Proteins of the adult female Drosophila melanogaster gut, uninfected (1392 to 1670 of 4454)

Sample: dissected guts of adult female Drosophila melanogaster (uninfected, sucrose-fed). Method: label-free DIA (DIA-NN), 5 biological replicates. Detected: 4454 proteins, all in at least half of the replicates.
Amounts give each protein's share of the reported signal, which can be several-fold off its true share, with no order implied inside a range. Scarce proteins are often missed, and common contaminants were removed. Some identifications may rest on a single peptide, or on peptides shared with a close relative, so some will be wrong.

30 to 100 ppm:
gene,accession,protein name
152078_at,Q9VMC6,glutaryl-CoA dehydrogenase (ETF)
AAF47782,B7Z0B2,"Uncharacterized protein, isoform E"
Acox1,Q7KML2,Acyl-coenzyme A oxidase 1
Acox57D-p,Q9W2G9,Acyl-coenzyme A oxidase
Afg3l2,Q8T4G5,"AFG3 like matrix AAA peptidase subunit 2, isoform A"
AIMP1,A1Z7K8,AaRS-interacting multifunctional protein 1
AIMP3,Q8MKK1,AaRS-interacting multifunctional protein 3
Alp5,Q9VDG4,Alkaline phosphatase
alpha-Est7,Q9VIB5,Carboxylic ester hydrolase
alphaSnap,Q23983,Alpha-soluble NSF attachment protein
AMPKalpha,O18645,"AMP-activated protein kinase alpha subunit, isoform A"
Ank,Q0KIE7,"Ankyrin, isoform B"
anon-WO0118547.398,Q9V9U3,LD45254p
anon-WO0140519.232,Q9VRS3,"Uncharacterized protein, isoform A"
anon-WO0140519.73,Q9V3P4,CG7953 protein
Aos1,Q7KSM5,Activator of SUMO 1
AP-2alpha,P91926,AP-2 complex subunit alpha
Apoltp,Q7KTG2,Apolipoprotein lipid transfer particle
Aprt,P12426,Adenine phosphoribosyltransferase
Ar5,Q9VHX4,LD24679p
Arpc1,O97182,Actin-related protein 2/3 complex subunit
Arpc3B,Q9VX82,Actin-related protein 2/3 complex subunit 3
Atox1,M9PD88,"Antioxidant 1 copper chaperone, isoform B"
Atx2,Q8SWR8,Ataxin-2 homolog
BcDNA:RE33866,Q0E8X8,ATP synthase F1 subunit epsilon
bcn92,O46098,LYR motif-containing protein 4 homolog
beta-Man,Q9VMY5,"Beta-Mannosidase, isoform A"
bsf,Q9VJ86,Bicoid stability factor
CalpA/CalpB,Q11002,Calpain-A
Calx,A0A0B4K6E2,"Na/Ca-exchange protein, isoform G"
Cam,P62152,Calmodulin
Capr,Q9I7D3,Caprin homolog
CASK,Q24210,Peripheral plasma membrane protein CASK
Cbp80,Q7K4N3,Nuclear cap-binding protein subunit 1
CD98hc,A0A0B4KGE4,Alpha-glucosidase
Cds,P56079,"Phosphatidate cytidylyltransferase, photoreceptor-specific"
Cftr,Q9VC63,"CF transmembrane conductance regulator, isoform A"
CG10727,Q9VRR3,"Uncharacterized protein, isoform A"
CG10977,M9PBR6,"Uncharacterized protein, isoform F"
cg12288,Q9VJG2,RRM domain-containing protein
CG13096,Q9VLK2,Ribosomal L1 domain-containing protein CG13096
CG14621,Q9VR50,Solute carrier family 35 member E1 homolog
CG14729,Q7KSN8,RNA helicase aquarius
CG18238,Q6NL44,GH28815p
CG18473,Q9VHF2,Phosphotriesterase-related protein
CG30022;CG30023,Q86PD3,"Persulfide dioxygenase ETHE1, mitochondrial"
CG31063,Q9VB64,Uridine diphosphate glucose pyrophosphatase NUDT14
CG34242-RA,A1A6X2,IP16893p
CG5021,Q8IQC1,Uncharacterized Golgi apparatus membrane protein-like protein CG5021
CG7483,Q9VHS8,Eukaryotic initiation factor 4A-III
CG8230,Q7KNA0,Dymeclin
CG8399,Q8MSU3,Putative ferric-chelate reductase 1 homolog
cher,Q9VEN1,Filamin-A
Chro,Q86BS3,"Chromator, isoform A"
Ciao1,Q7K1Y4,Probable cytosolic iron-sulfur protein assembly protein Ciao1
Clbn,Q9VBX1,Ribosome quality control complex subunit NEMF homolog
CNPYb,Q9VVW7,Canopy b
Coq8,Q9VYI6,Coenzyme Q8
Cortactin,Q9VDF4,"Cortactin, isoform A"
CRIF,Q9VP13,Growth arrest and DNA damage-inducible proteins-interacting protein 1
CT10168,Q9VR44,GH05102p
CT15357,Q9W128,RE54577p
CT19744,A0A0B4K6I6,"Uncharacterized protein, isoform B"
CtsF,Q9VN93,Cathepsin F
CtsL1,Q95029,Cathepsin L1
Cul4,Q5BI50,"Cullin 4, isoform A"
Cyp12c1,Q9VVR9,"Probable cytochrome P450 12c1, mitochondrial"
Cyp6a21,Q9V774,Probable cytochrome P450 6a21
Cyp6a8/Cyp6a21/Cyp6a18,Q27593,Cytochrome P450 6a8
Cyp6a9/Cyp6a21,Q27594,Cytochrome P450 6a9
Cyp9f3,A0A2U8U1P3,Cytochrome P450 9f3
Dap160,M9ND00,"Dynamin associated protein 160, isoform D"
Dbp80,O61305,DEAD-box helicase Dbp80
DCTN2-p50,Q7K2D2,Dynactin subunit 2
DCTN5-p25,Q9VJQ6,"Dynactin 5, p25 subunit"
Der-2,Q9VEU2,Derlin
dhd,P47938,Thioredoxin-1
Dhod,P32748,"Dihydroorotate dehydrogenase (quinone), mitochondrial"
Dmel\CG10086,Q8SYU5,RE33762p
Dmel\CG10877,Q9VDL4,LP04613p
Dmel\CG11444,Q9W4J4,GM14292p
Dmel\CG11771,Q9VC06,LD37516p
Dmel\CG12910,Q7K2R1,Glycosyltransferase family 92 protein
Dmel\CG12926,A1Z7X8,FI02944p
Dmel\CG1309,Q9VZF1,GH07444p
Dmel\CG13325,Q7JY04,GH20325p
Dmel\CG14657,Q9VN63,LD28447p
Dmel\CG15117,A1ZBG9,Beta-glucuronidase
Dmel\CG15533,Q9VA78,Sphingomyelin phosphodiesterase
Dmel\CG15739,Q9VYT0,RE04130p
Dmel\CG1703,Q9VYW4,ATP-binding cassette sub-family F member 1
Dmel\CG17855,Q9VLB2,IP09645p
Dmel\CG30122,E1JGL8,"Uncharacterized protein, isoform C"
Dmel\CG30339,Q8SXR4,RE54230p
Dmel\CG30495,A0A0B4KFB3,NADP-retinol dehydrogenase
Dmel\CG32069,Q9VTE1,Immediate early response 3-interacting protein 1
Dmel\CG3226,Q9W3Y3,Calcyclin-binding protein
Dmel\CG3803,Q9W1F5,RE54691p
Dmel\CG4053,Q9VEM7,Peptidase S1 domain-containing protein
Dmel\CG4287,Q9VF06,GH08991p
Dmel\CG4593,Q9W3T2,Coiled-coil domain-containing protein 25
Dmel\CG4598,Q9VL68,"Enoyl-CoA delta isomerase 1, mitochondrial"
Dmel\CG5346,Q9VCZ2,FI07970p
Dmel\CG5787,Q9VK59,LD23647p
Dmel\CG5853,Q9VL61,FI22810p1
Dmel\CG5854,Q9VCF8,LD23561p
Dmel\CG6230,Q9VKJ6,FI03653p
Dmel\CG6878,Q9VUM2,Reactive oxygen species modulator 1
Dmel\CG7071,Q8SXS0,RE40914p
Dmel\CG7460,Q9VVK1,"Uncharacterized protein, isoform B"
Dmel\CG7806,Q9VLP5,LD42916p
Dmel\CG7900,Q9VHV9,Amidase domain-containing protein
Dmel\CG8066,Q9VFI3,GEO08281p1
Dmel\CG8149,Q9VHC8,LD31448p
Dmel\CG8237,Q7JXC6,LD27256p
Dmel\CG8507,Q9VH64,LD29322p
Dmel\CG8675,Q9VX62,CG8675-PA
Dmel\CG9512,Q9VY05,GH11762p
Dmel\CG9555,Q9VLF8,"Uncharacterized protein, isoform A"
Dmel\CG9663,Q8MRL3,GH24286p
Drat,Q961L4,"Death resistor Adh domain containing target, isoform C"
Drip,Q9V5Z7,Aquaporin
Ech1,Q9W5W8,
EG:8D8.3,O46100,EG:8D8.3 protein
eIF1,Q9VZS3,Eukaryotic translation initiation factor eIF1
eIF2A,Q9VNX8,Eukaryotic translation initiation factor 2A
eIF2Balpha,Q9VAD4,eIF-2B GDP-GTP exchange factor subunit alpha
eIF5,Q9VXK6,Eukaryotic translation initiation factor 5
elm,Q9VNF9,"Ethanol sensitive with low memory, isoform A"
EMC1,Q9VHY6,ER membrane protein complex subunit 1
EMC6,Q9VBZ8,ER membrane protein complex subunit 6
EMC7,A1ZA83,ER membrane protein complex subunit 7
eRF1,Q9VPH7,Eukaryotic peptide chain release factor subunit 1
Ero1L,Q9V3A6,Ero1-like protein
fax,Q95RI5,Failed axon connections
FBgn,Q9VKU3,CG6094 protein
fbl,Q9NHN2,Fumble
fbp,A0A0U1RVK6,Fructose-bisphosphatase
Fit1,Q9VZI3,Unc-112-related protein
Fitm2,Q9VRJ2,Acyl-coenzyme A diphosphatase FITM2
Fpps,Q7KN61,Farnesyl pyrophosphate synthase
fwe,Q95T12,Calcium channel flower
Gfat1,Q7PLC7,Glutamine--fructose-6-phosphate transaminase (isomerizing)
GlnRS,Q9Y105,Probable glutamine--tRNA ligase
glo,Q9VGH5,AT27789p
Glys,Q9VFC8,Glycogen [starch] synthase
Gmd,Q9VMW9,"GDP-mannose 4,6 dehydratase"
Gnpda,Q9VMP9,Glucosamine-6-phosphate deaminase
Graf,X2JDY8,Rho GTPase-activating protein Graf
Gyg,A0A0B4LFW5,"Glycogenin, isoform E"
Hacd1,Q9VKD2,Very-long-chain (3R)-3-hydroxyacyl-CoA dehydratase
Hibadh,Q9V8M5,"3-hydroxyisobutyrate dehydrogenase, mitochondrial"
Hip1,Q8MQJ8,Huntingtin interacting protein 1
His2A,P84051,Histone H2A
Ho,Q9VGJ9,Heme oxygenase
hoip,Q9U3Z7,NHP2-like protein 1 homolog
Hrb87F,P48810,Heterogeneous nuclear ribonucleoprotein 87F
HUWE1,X2JF73,HECT-type E3 ubiquitin transferase
Ilk,Q9V400,"Integrin linked kinase, isoform A"
Jon65Aii,Q9VRS8,Jonah 65Aii
Jon99Ci,P17207,Serine protease 3
Jon99Fi,Q9VA66,Jonah 99Fi
kraken,O18391,Probable serine hydrolase
l(2)37Bb,Q9VJ10,FAD-dependent oxidoreductase domain-containing protein 1 homolog
l(2)k14505,Q9VID7,"Lethal (2) k14505, isoform A"
L2HGDH,Q9VJ28,"L-2-hydroxyglutarate dehydrogenase, mitochondrial"
Lam,P08928,Lamin Dm0
lap,Q9VI75,Phosphatidylinositol-binding clathrin assembly protein LAP
Ldh,Q95028,L-lactate dehydrogenase
Lis-1,Q7KNS3,Lissencephaly-1 homolog
Lnpk,Q7K2N0,Endoplasmic reticulum junction formation protein lunapark
Lsp2,Q24388,Larval serum protein 2
mago,P49028,Protein mago nashi
Map205,P23226,205 kDa microtubule-associated protein
MAPk-Ak2,P49071,MAP kinase-activated protein kinase 2
Mccc1,Q9V9T5,GM14617p
me31B,P23128,ATP-dependent RNA helicase me31b
MFS14,Q8MRP7,Putative inorganic phosphate cotransporter
Mkk4,O61444,"MAP kinase kinase 4, isoform A"
mRpL36,Q9I7Q9,Ribosomal protein
mRpL37,Q9VGW9,Large ribosomal subunit protein mL37
mRpL49,Q9VYI3,Large ribosomal subunit protein mL49
mRpS10,Q9VFB2,Small ribosomal subunit protein uS10m
mRpS18B,Q9VIN9,"28S ribosomal protein S18b, mitochondrial"
MSBP,Q9VXM4,LD12946p
msn,Q9W002,"Misshapen, isoform A"
mt:ND5,P18932,NADH-ubiquinone oxidoreductase chain 5
NAAT1,Q9W4C5,Sodium-dependent nutrient amino acid transporter 1
NAT1,A1Z968,"NAT1, isoform D"
ND-23,Q9VF27,NADH dehydrogenase (ubiquinone) 23 kDa subunit
Nepl21,Q9Y136,Neprilysin-like 21
NimB2,Q7KTA1,HL01444p
NitFhit,O76464,Nitrilase and fragile histidine triad fusion protein NitFhit
Non1,Q9V411,Nucleolar GTP-binding protein 1
Non2,Q9VZY0,LD45195p
nrv3,M9PDX8,"Nervana 3, isoform E"
Nuak,A0A6H2EG35,"Nuak1 ortholog, isoform M"
nudC,Q9VVA6,Nuclear migration protein nudC
Oat,Q9VW26,"Ornithine aminotransferase, mitochondrial"
ORE-8,Q7K3Q2,GH20226p
P58IPK,Q9VHA8,LD25575p
Pak3,A0A0B4KGS4,Non-specific serine/threonine protein kinase
path,Q9VT04,Proton-coupled amino acid transporter-like protein pathetic
Pex3,Q9VUL8,Peroxisomal assembly protein PEX3
Pgam5,O46084,"Serine/threonine-protein phosphatase Pgam5, mitochondrial"
Pi4KIIalpha,Q9VND3,Phosphatidylinositol 4-kinase type 2
Pkn,A1Z7T0,Serine/threonine-protein kinase N
PMP34,Q9VZD9,"Peroxisomal membrane protein 34, isoform A"
Polr1F,Q9VM72,RNA polymerase I subunit F
pont,Q9VH07,RuvB-like helicase 1
Ppat-Dpck,Q9VRP4,Bifunctional phosphopantetheine adenylyltransferase - Dephospho-CoA kinase
Prat,Q27601,Amidophosphoribosyltransferase
PRL-1,O61722,PRL-1 phosphatase
Prx6005,Q9VQI7,Peroxiredoxin 6005
Pss,Q9VPD3,Phosphatidylserine synthase
Pur-alpha,Q9V4D9,"Purine-rich binding protein-alpha, isoform B"
Pvr,E1JHB7,"PDGF-and VEGF-receptor related, isoform J"
pyd3,Q9VI04,Beta-alanine synthase
qm,Q9VS54,"Quemao, isoform A"
Rac2,P48554,Ras-related protein Rac2
Rae1,Q9W2E7,Protein Rae1
RagA-B,Q9VHJ4,GH04846p
Rala,P48555,Ras-related protein Ral-a
Rap2l,O96692,Small monomeric GTPase
Ras85D,P08646,Ras-like protein 1
rept,Q9V3K3,RuvB-like helicase 2
rho-4,Q9VYW6,Rhomboid protease
rl,P40417,Mitogen-activated protein kinase ERK-A
Rok,Q9VXE3,Rho-associated protein kinase
Rop,Q07327,Protein ROP
RpL24-like,Q9VGN9,Probable ribosome biogenesis protein RLP24
RpS15Ab,Q7KR04,Small ribosomal subunit protein uS8B
RpS5b,Q9VFE4,Small ribosomal subunit protein uS7B
rump,Q9VHC7,FI21236p1
sals,Q9VGN4,"Sarcomere length short, isoform B"
san,Q9NHD5,Probable N-acetyltransferase san
Sar1,Q9VD29,small monomeric GTPase
Scox,Q9VMX4,AT19154p
Sdb,A1Z9M5,SAXO downstream of blistered
Sec23,A0A0B4K5Z8,Protein transport protein SEC23
SEC61G1/Sec61gamma,Q9V668,Protein transport protein Sec61 gamma-1 subunit
SelT,Q9VMV6,Thioredoxin reductase-like selenoprotein T homolog CG3887
sgll,Q9VHZ5,Pyridoxal 5'-phosphate synthase
Slik,Q9W179,"Sterile20-like kinase, isoform B"
snf,P43332,U1 small nuclear ribonucleoprotein A
SNF4Agamma,Q9VDD2,LD22662p
Snx3,Q9VG51,Sorting nexin-3
Spase12,Q9VAL0,Signal peptidase complex subunit 1
SPE,Q9VCJ8,Spaetzle-processing enzyme
sqa,A1Z7Y7,"Spaghetti-squash activator, isoform C"
Srlp,Q9VG69,LP03547p
SRPK,A0A6M3Q7C8,"SR protein kinase, isoform E"
Ssadh,Q9VBP6,Succinate-semialdehyde dehydrogenase
Ssrp,Q05344,FACT complex subunit Ssrp1
Tdc1,A1Z6N2,FI02861p
TfIIS,P20232,Transcription elongation factor S-II
Tim17b,Q7PLT4,"Translocase of the inner mitochondrial membrane 17b, isoform A"
TM9SF2,Q9VIK1,Transmembrane 9 superfamily member
TM9SF3,Q9VRN1,Transmembrane 9 superfamily member
Tom40,Q9U4L6,Mitochondrial import receptor subunit TOM40 homolog 1
TORIP,Q9VW40,LD31235p
trsn,Q7JVK6,Translin
tsu,Q9V535,RNA-binding protein 8A
ttm50,Q9W4V8,Mitochondrial import inner membrane translocase subunit TIM50-C
TyrRS,Q9VV60,Tyrosine--tRNA ligase
Ubc10,Q7K738,Ubiquitin-conjugating enzyme E2-18 kDa
Ubc4,P52486,Ubiquitin-conjugating enzyme E2-22 kDa
Uch-L5,Q9XZ61,Ubiquitin carboxyl-terminal hydrolase
Ucp4A,Q9VX14,RH64870p
Uro,P16163,Uricase
Usp7,Q9VYQ8,Ubiquitin carboxyl-terminal hydrolase 7
veli,Q8IMT8,Protein lin-7 homolog
Vps24,Q9VN02,GH14561p
Vps26,Q9W552,Vacuolar protein sorting-associated protein 26
Vps60,Q9VVI9,Charged multivesicular body protein 5
WASp,Q9VAT0,RE12101p
wol,Q9VLQ1,Dolichyl-phosphate beta-glucosyltransferase
Zn72D,Q86BI3,"Zinc-finger protein at 72D, isoform B"
ZnT86D,Q9VGS1,LD23375p